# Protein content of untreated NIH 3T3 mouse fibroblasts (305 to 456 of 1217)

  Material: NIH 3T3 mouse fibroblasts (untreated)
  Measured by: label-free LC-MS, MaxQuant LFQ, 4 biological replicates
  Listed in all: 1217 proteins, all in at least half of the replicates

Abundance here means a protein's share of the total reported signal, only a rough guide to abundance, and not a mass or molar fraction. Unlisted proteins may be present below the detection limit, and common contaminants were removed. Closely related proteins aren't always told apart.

| Rank | Gene | Accession | Protein name | Amount (%) | Seen in |
| --- | --- | --- | --- | --- | --- |
| 305 | Rpl5 | P47962 | Large ribosomal subunit protein uL18 | 0.047 | 3/4 |
| 306 | Ssb | P32067 | Lupus La protein homolog | 0.047 | 4/4 |
| 307 | Pabpc4 | Q91YZ8 | Polyadenylate-binding protein | 0.046 | 3/4 |
| 308 | Mcm6 | P97311 | DNA replication licensing factor MCM6 | 0.046 | 3/4 |
| 309 | Pdcd6ip | Q9WU78 | Programmed cell death 6-interacting protein | 0.046 | 4/4 |
| 310 | Dhx9 | O70133 | ATP-dependent RNA helicase A | 0.046 | 4/4 |
| 311 | Acaa2 | Q8BWT1 | 3-ketoacyl-CoA thiolase, mitochondrial | 0.046 | 4/4 |
| 312 | Rpl35a | O55142 | Large ribosomal subunit protein eL33 | 0.045 | 3/4 |
| 313 | Iars1 | Q8BU30 | Isoleucine--tRNA ligase, cytoplasmic | 0.045 | 3/4 |
| 314 | Tufm | Q8BFR5 | Elongation factor Tu, mitochondrial | 0.045 | 4/4 |
| 315 | Srsf3 | P84104 | Serine/arginine-rich splicing factor 3 | 0.045 | 3/4 |
| 316 | Trap1 | Q9CQN1 | Heat shock protein 75 kDa, mitochondrial | 0.045 | 3/4 |
| 317 | Actr2 | P61161 | Actin-related protein 2 | 0.045 | 3/4 |
| 318 | Eif3e | P60229 | Eukaryotic translation initiation factor 3 subunit E | 0.045 | 4/4 |
| 319 | Aco2 | Q99KI0 | Aconitate hydratase, mitochondrial | 0.044 | 3/4 |
| 320 | Ddx21 | Q9JIK5 | Nucleolar RNA helicase 2 | 0.044 | 4/4 |
| 321 | Arpc4 | P59999 | Actin-related protein 2/3 complex subunit 4 | 0.044 | 4/4 |
| 322 | S100a4 | P07091 | Protein S100-A4 | 0.044 | 4/4 |
| 323 | Top2a | Q01320 | DNA topoisomerase 2-alpha | 0.044 | 4/4 |
| 324 | Umps | P13439 | Uridine 5'-monophosphate synthase | 0.044 | 4/4 |
| 325 | Atp5pb | Q9CQQ7 | ATP synthase peripheral stalk subunit b, mitochondrial | 0.044 | 4/4 |
| 326 | Rab1a | P62821 | Ras-related protein Rab-1A | 0.043 | 4/4 |
| 327 | Prps1 | Q9D7G0 | Ribose-phosphate pyrophosphokinase 1 | 0.043 | 4/4 |
| 328 | Hnrnpa0 | Q9CX86 | Heterogeneous nuclear ribonucleoprotein A0 | 0.043 | 4/4 |
| 329 | Dpysl3 | Q62188 | Dihydropyrimidinase-related protein 3 | 0.043 | 3/4 |
| 330 | G3bp1 | P97855 | Ras GTPase-activating protein-binding protein 1 | 0.043 | 3/4 |
| 331 | Msh6 | P54276 | DNA mismatch repair protein Msh6 | 0.042 | 4/4 |
| 332 | Nars1 | Q8BP47 | Asparagine--tRNA ligase, cytoplasmic | 0.042 | 4/4 |
| 333 | Psmc6 | P62334 | 26S proteasome regulatory subunit 10B | 0.042 | 4/4 |
| 334 | Pdia4 | P08003 | Protein disulfide-isomerase A4 | 0.042 | 4/4 |
| 335 | Psmd13 | Q9WVJ2 | 26S proteasome non-ATPase regulatory subunit 13 | 0.042 | 4/4 |
| 336 | Txndc5 | Q91W90 | Thioredoxin domain-containing protein 5 | 0.042 | 3/4 |
| 337 | Calu | O35887 | Calumenin | 0.042 | 4/4 |
| 338 | Eif3f | Q9DCH4 | Eukaryotic translation initiation factor 3 subunit F | 0.042 | 4/4 |
| 339 | Aldh18a1 | Q9Z110 | Delta-1-pyrroline-5-carboxylate synthase | 0.042 | 4/4 |
| 340 | Ehd1/Ehd3 | Q9WVK4 | EH domain-containing protein 1 | 0.042 | 4/4 |
| 341 | Psmb2 | Q9R1P3 | Proteasome subunit beta type-2 | 0.042 | 4/4 |
| 342 | Copb1 | Q9JIF7 | Coatomer subunit beta | 0.042 | 4/4 |
| 343 | Septin7 | O55131 | Septin-7 | 0.041 | 3/4 |
| 344 | Mat2a | Q3THS6 | S-adenosylmethionine synthase isoform type-2 | 0.041 | 3/4 |
| 345 | Cyp51a1 | Q8K0C4 | Lanosterol 14-alpha demethylase | 0.041 | 4/4 |
| 346 | Cad | B2RQC6 | Multifunctional protein CAD | 0.041 | 4/4 |
| 347 | Mcm7 | Q61881 | DNA replication licensing factor MCM7 | 0.04 | 3/4 |
| 348 | Ppa1 | Q9D819 | Inorganic pyrophosphatase | 0.04 | 4/4 |
| 349 | Psmb5 | O55234 | Proteasome subunit beta type-5 | 0.04 | 3/4 |
| 350 | Srsf1 | Q6PDM2 | Serine/arginine-rich splicing factor 1 | 0.04 | 3/4 |
| 351 | Ywhah | P68510 | 14-3-3 protein eta | 0.04 | 4/4 |
| 352 | Eif3m | Q99JX4 | Eukaryotic translation initiation factor 3 subunit M | 0.04 | 4/4 |
| 353 | Aprt | P08030 | Adenine phosphoribosyltransferase | 0.039 | 4/4 |
| 354 | Sdha | Q8K2B3 | Succinate dehydrogenase [ubiquinone] flavoprotein subunit, mitochondrial | 0.039 | 3/4 |
| 355 | Rps15 | P62843 | Small ribosomal subunit protein uS19 | 0.039 | 4/4 |
| 356 | Gstm1 | P10649 | Glutathione S-transferase Mu 1 | 0.038 | 4/4 |
| 357 | Aldh2 | P47738 | Aldehyde dehydrogenase, mitochondrial | 0.038 | 3/4 |
| 358 | Ola1 | Q9CZ30 | Obg-like ATPase 1 | 0.038 | 4/4 |
| 359 | Psmc2 | P46471 | 26S proteasome regulatory subunit 7 | 0.038 | 3/4 |
| 360 | Prmt1 | Q9JIF0 | Protein arginine N-methyltransferase 1 | 0.038 | 3/4 |
| 361 | Npepps | Q11011 | Puromycin-sensitive aminopeptidase | 0.038 | 3/4 |
| 362 | Ddost | O54734 | Dolichyl-diphosphooligosaccharide--protein glycosyltransferase 48 kDa subunit | 0.038 | 4/4 |
| 363 | Srm | Q64674 | Spermidine synthase | 0.038 | 3/4 |
| 364 | Lmnb1 | P14733 | Lamin-B1 | 0.037 | 4/4 |
| 365 | Cars1 | Q9ER72 | Cysteine--tRNA ligase, cytoplasmic | 0.037 | 4/4 |
| 366 | Prdx3 | P20108 | Thioredoxin-dependent peroxide reductase, mitochondrial | 0.037 | 4/4 |
| 367 | Psmc4 | P54775 | 26S proteasome regulatory subunit 6B | 0.037 | 4/4 |
| 368 | Cald1 | Q8VCQ8 | Caldesmon 1 | 0.037 | 3/4 |
| 369 | Eif4g1 | Q6NZJ6 | Eukaryotic translation initiation factor 4 gamma 1 | 0.037 | 4/4 |
| 370 | H1-4 | P43274 | Histone H1.4 | 0.037 | 3/4 |
| 371 | Btf3 | Q64152 | Transcription factor BTF3 | 0.036 | 3/4 |
| 372 | Rpl31 | P62900 | Large ribosomal subunit protein eL31 | 0.036 | 3/4 |
| 373 | Lap3 | Q9CPY7 | Cytosol aminopeptidase | 0.036 | 4/4 |
| 374 | Septin2 | P42208 | Septin-2 | 0.036 | 4/4 |
| 375 | Atp5pd | Q9DCX2 | ATP synthase peripheral stalk subunit d, mitochondrial | 0.036 | 4/4 |
| 376 | Rpl34 | Q9D1R9 | Large ribosomal subunit protein eL34 | 0.036 | 3/4 |
| 377 | Uap1l1 | Q3TW96 | UDP-N-acetylhexosamine pyrophosphorylase-like protein 1 | 0.036 | 4/4 |
| 378 | Aacs | Q9D2R0 | Acetoacetyl-CoA synthetase | 0.036 | 3/4 |
| 379 | Psma5 | Q9Z2U1 | Proteasome subunit alpha type-5 | 0.036 | 3/4 |
| 380 | Rab11b | P46638 | Ras-related protein Rab-11B | 0.036 | 3/4 |
| 381 | Kars1 | Q99MN1 | Lysine--tRNA ligase | 0.035 | 4/4 |
| 382 | Strap | Q9Z1Z2 | Serine-threonine kinase receptor-associated protein | 0.035 | 3/4 |
| 383 | Lars1 | Q8BMJ2 | Leucine--tRNA ligase, cytoplasmic | 0.035 | 4/4 |
| 384 | Cmpk1 | Q9DBP5 | UMP-CMP kinase | 0.035 | 4/4 |
| 385 | Eif3d | O70194 | Eukaryotic translation initiation factor 3 subunit D | 0.035 | 3/4 |
| 386 | Eif3c | Q8R1B4 | Eukaryotic translation initiation factor 3 subunit C | 0.035 | 3/4 |
| 387 | Hdlbp | Q8VDJ3 | Vigilin | 0.035 | 3/4 |
| 388 | Psma2 | P49722 | Proteasome subunit alpha type-2 | 0.035 | 4/4 |
| 389 | Copg1 | Q9QZE5 | Coatomer subunit gamma-1 | 0.034 | 4/4 |
| 390 | Etfb | Q9DCW4 | Electron transfer flavoprotein subunit beta | 0.034 | 3/4 |
| 391 | Dld | O08749 | Dihydrolipoyl dehydrogenase, mitochondrial | 0.034 | 3/4 |
| 392 | Hadha | Q8BMS1 | Trifunctional enzyme subunit alpha, mitochondrial | 0.034 | 4/4 |
| 393 | Sf3b1 | Q99NB9 | Splicing factor 3B subunit 1 | 0.034 | 4/4 |
| 394 | Ckap4 | Q8BMK4 | Cytoskeleton-associated protein 4 | 0.034 | 4/4 |
| 395 | Mcm3 | P25206 | DNA replication licensing factor MCM3 | 0.034 | 3/4 |
| 396 | Alyref/Alyref2 | O08583 | THO complex subunit 4 | 0.034 | 4/4 |
| 397 | Eif3b | Q8JZQ9 | Eukaryotic translation initiation factor 3 subunit B | 0.033 | 4/4 |
| 398 | Eftud2 | O08810 | 116 kDa U5 small nuclear ribonucleoprotein component | 0.033 | 4/4 |
| 399 | Nop58 | Q6DFW4 | Nucleolar protein 58 | 0.033 | 4/4 |
| 400 | Anp32b | Q9EST5 | Acidic leucine-rich nuclear phosphoprotein 32 family member B | 0.033 | 4/4 |
| 401 | Cstb | Q62426 | Cystatin-B | 0.033 | 3/4 |
| 402 | Mcm2 | P97310 | DNA replication licensing factor MCM2 | 0.033 | 4/4 |
| 403 | Psmc3 | O88685 | 26S proteasome regulatory subunit 6A | 0.033 | 4/4 |
| 404 | Rpl22l1 | Q9D7S7 | Ribosomal protein eL22-like 1 | 0.033 | 4/4 |
| 405 | Eif3i | Q9QZD9 | Eukaryotic translation initiation factor 3 subunit I | 0.033 | 3/4 |
| 406 | Uqcrc2 | Q9DB77 | Cytochrome b-c1 complex subunit 2, mitochondrial | 0.033 | 3/4 |
| 407 | Snrpb/Snrpn | P27048 | Small nuclear ribonucleoprotein-associated protein B | 0.033 | 3/4 |
| 408 | Kpna2 | P52293 | Importin subunit alpha-1 | 0.032 | 4/4 |
| 409 | Atp2a2 | O55143 | Sarcoplasmic/endoplasmic reticulum calcium ATPase 2 | 0.032 | 4/4 |
| 410 | Tmed10 | Q9D1D4 | Transmembrane emp24 domain-containing protein 10 | 0.032 | 3/4 |
| 411 | Ldhb | P16125 | L-lactate dehydrogenase B chain | 0.032 | 4/4 |
| 412 | Got1 | P05201 | Aspartate aminotransferase, cytoplasmic | 0.032 | 4/4 |
| 413 | Farsb | Q9WUA2 | Phenylalanine--tRNA ligase beta subunit | 0.032 | 3/4 |
| 414 | Anxa6 | P14824 | Annexin A6 | 0.032 | 4/4 |
| 415 | Blvrb | Q923D2 | Flavin reductase (NADPH) | 0.032 | 4/4 |
| 416 | Sptan1 | P16546 | Spectrin alpha chain, non-erythrocytic 1 | 0.032 | 4/4 |
| 417 | Tpm1 | Q564G1 | Tropomyosin 1, alpha | 0.032 | 3/4 |
| 418 | Eif4b | Q8BGD9 | Eukaryotic translation initiation factor 4B | 0.032 | 4/4 |
| 419 | Psmd7 | P26516 | 26S proteasome non-ATPase regulatory subunit 7 | 0.032 | 4/4 |
| 420 | Atp1a1 | Q8VDN2 | Sodium/potassium-transporting ATPase subunit alpha-1 | 0.031 | 3/4 |
| 421 | Rad23b | P54728 | UV excision repair protein RAD23 homolog B | 0.031 | 3/4 |
| 422 | Rpl36 | P47964 | Large ribosomal subunit protein eL36 | 0.031 | 3/4 |
| 423 | Srsf7 | Q8BL97 | Serine/arginine-rich splicing factor 7 | 0.031 | 3/4 |
| 424 | Rab5c | P35278 | Ras-related protein Rab-5C | 0.031 | 3/4 |
| 425 | Psmd12 | Q9D8W5 | 26S proteasome non-ATPase regulatory subunit 12 | 0.031 | 4/4 |
| 426 | Hdgf | P51859 | Hepatoma-derived growth factor | 0.031 | 3/4 |
| 427 | Aldh9a1 | Q9JLJ2 | 4-trimethylaminobutyraldehyde dehydrogenase | 0.031 | 3/4 |
| 428 | Tars1 | Q9D0R2 | Threonine--tRNA ligase 1, cytoplasmic | 0.031 | 3/4 |
| 429 | Prpf19 | Q99KP6 | Pre-mRNA-processing factor 19 | 0.03 | 3/4 |
| 430 | Mtco2 | P00405 | Cytochrome c oxidase subunit 2 | 0.03 | 4/4 |
| 431 | Tln1 | P26039 | Talin-1 | 0.03 | 3/4 |
| 432 | Capn2 | O08529 | Calpain-2 catalytic subunit | 0.03 | 4/4 |
| 433 | Pfas | Q5SUR0 | Phosphoribosylformylglycinamidine synthase | 0.03 | 4/4 |
| 434 | Usp5 | P56399 | Ubiquitin carboxyl-terminal hydrolase 5 | 0.03 | 4/4 |
| 435 | Ywhab | Q9CQV8 | 14-3-3 protein beta/alpha | 0.03 | 4/4 |
| 436 | Eif2s1 | Q6ZWX6 | Eukaryotic translation initiation factor 2 subunit 1 | 0.03 | 3/4 |
| 437 | Immt | Q8CAQ8 | MICOS complex subunit Mic60 | 0.03 | 3/4 |
| 438 | Cyb5a | P56395 | Cytochrome b5 | 0.029 | 3/4 |
| 439 | Acat1 | Q8QZT1 | Acetyl-CoA acetyltransferase, mitochondrial | 0.029 | 3/4 |
| 440 | Hprt1 | P00493 | Hypoxanthine-guanine phosphoribosyltransferase | 0.029 | 4/4 |
| 441 | Gpd2 | Q64521 | Glycerol-3-phosphate dehydrogenase, mitochondrial | 0.029 | 3/4 |
| 442 | Ap2b1 | Q9DBG3 | AP-2 complex subunit beta | 0.029 | 4/4 |
| 443 | Tagln2 | Q9WVA4 | Transgelin-2 | 0.029 | 3/4 |
| 444 | Rbmxl1 | Q91VM5 | RNA binding motif protein, X-linked-like-1 | 0.029 | 3/4 |
| 445 | Dars1 | Q922B2 | Aspartate--tRNA ligase, cytoplasmic | 0.029 | 3/4 |
| 446 | Actc1/Acta1 | P68033 | Actin, alpha cardiac muscle 1 | 0.029 | 3/4 |
| 447 | Psmc5 | P62196 | 26S proteasome regulatory subunit 8 | 0.029 | 4/4 |
| 448 | Nasp | Q99MD9 | Nuclear autoantigenic sperm protein | 0.029 | 4/4 |
| 449 | Cfl2 | P45591 | Cofilin-2 | 0.028 | 4/4 |
| 450 | Mapre1 | Q61166 | Microtubule-associated protein RP/EB family member 1 | 0.028 | 3/4 |
| 451 | Arcn1 | Q5XJY5 | Coatomer subunit delta | 0.028 | 3/4 |
| 452 | Eif3l | Q8QZY1 | Eukaryotic translation initiation factor 3 subunit L | 0.028 | 4/4 |
| 453 | Ybx3/Ybx1 | Q9JKB3 | Y-box-binding protein 3 | 0.028 | 3/4 |
| 454 | Idh1 | O88844 | Isocitrate dehydrogenase [NADP] cytoplasmic | 0.028 | 4/4 |
| 455 | Arpc2 | Q9CVB6 | Actin-related protein 2/3 complex subunit 2 | 0.028 | 4/4 |
| 456 | Pls3 | Q99K51 | Plastin-3 | 0.028 | 4/4 |